## Calcineurin B-like protein 3 (CBL3), Oryza sativa [Q75LU8]

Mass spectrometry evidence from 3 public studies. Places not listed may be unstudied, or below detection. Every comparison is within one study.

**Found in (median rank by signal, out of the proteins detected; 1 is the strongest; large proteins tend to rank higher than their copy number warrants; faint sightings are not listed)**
* leaf | #2600 of 4600 (2 studies, 790 to 4500)
* seedling | #2700 of 4200 (1 study)
* seed | #3600 of 6000 (1 study)